# CSF2RA – Granulocyte-macrophage colony-stimulating factor receptor subunit alpha in Homo sapiens

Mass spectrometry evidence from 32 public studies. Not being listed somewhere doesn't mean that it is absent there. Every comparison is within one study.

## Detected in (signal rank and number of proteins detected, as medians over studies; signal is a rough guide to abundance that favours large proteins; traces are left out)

monocyte-derived mature dendritic cells (Homo sapiens with Human alphaherpesvirus 1)	#900 of 3900 (1 study)
mature monocyte-derived dendritic cells	#920 of 3800 (1 study)
monocyte-derived mature dendritic cells (Homo sapiens with Human alphaherpesvirus 2)	#950 of 3900 (1 study)
mature monocyte-derived dendritic cells (Homo sapiens with human herpesvirus 1)	#960 of 3800 (1 study)
monocyte-derived mature dendritic cells	#1100 of 3900 (1 study)
mature monocyte-derived dendritic cells (Homo sapiens with human herpesvirus 2)	#1400 of 3800 (1 study)
iPSC-derived microglia	#2500 of 6700 (2 studies, 1700 to 3300)
iPSC-derived macrophages	#3200 of 9100 (1 study)
BeWo b30 cells	#2200 of 4000 (1 study)
MDA-MB-231 cells	#3400 of 9300 (3 studies, 3200 to 5300)
blood neutrophils	#2500 of 4200 (4 studies, 1900 to 2900)
monocyte-derived macrophages	#2900 of 5700 (3 studies, 2100 to 3300)
monocytes	#2200 of 3200 (1 study)
neutrophils	#2800 of 5000 (1 study)
mesenchymal stem cells	#3600 of 6300 (1 study)
AML cells	#3500 of 5700 (1 study)
SK-MEL-2 cells	#3800 of 6600 (1 study)
placenta barrier model	#4300 of 7000 (1 study)
MV4-11 cells	#4800 of 7400 (1 study)
LM2 cells	#4900 of 7100 (1 study)
embryoid bodies	#5700 of 8900 (1 study)
HEK293 cells	#6600 of 11000 (1 study)

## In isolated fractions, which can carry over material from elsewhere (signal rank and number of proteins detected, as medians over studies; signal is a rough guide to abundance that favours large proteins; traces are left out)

monocytes, cell surface	#120 of 500 (1 study)
MOLM-14 cells, extracellular vesicles	#700 of 2800 (1 study)

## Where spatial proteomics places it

mitochondrion (UniProt gives cell membrane and secreted)	NCI-H727 cells

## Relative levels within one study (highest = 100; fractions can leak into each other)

MDA-MB-231 cells 100, MDA-MB-468 cells 47, HCC1937 cells 27, BT-549 cells 25, down to HCC2157 cells 18

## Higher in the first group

Torin plus ATR inhibitor vs Torin alone, in cultured human cells (FamC set): 1.4x (n=4)
Torin plus ATR inhibitor vs Torin alone, in cultured human cells (FamB set): 1.6x (n=4)
STM METTL3 inhibitor vs DMSO, in cultured human cells: 1.7x (n=4)
embryoid body differentiation vs undifferentiated stem cells, in embryoid bodies differentiated from human HS980 embryonic stem cells vs human HS980 embryonic stem cells: 2.4x (n=3)

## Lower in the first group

Torin plus CK2 inhibitor vs Torin alone, in cultured human cells (FamC set): 1.4x (n=4)
100 nM crenolanib vs DMSO control, in human MOLM-14 acute myeloid leukemia cells: 1.5x (n=3)
crenolanib plus HPI-1 combination vs DMSO control, in human MOLM-14 acute myeloid leukemia cells: 1.3x (n=3)
interferon gamma (M1 polarisation) vs M-CSF-only control, in surface proteins of human monocyte-derived macrophages differentiated in culture from CD14+ blood monocytes: 1.8x (n=2)
interleukin-4 (M2a polarisation) vs M-CSF-only control, in surface proteins of human monocyte-derived macrophages differentiated in culture from CD14+ blood monocytes: 2.4x (n=2)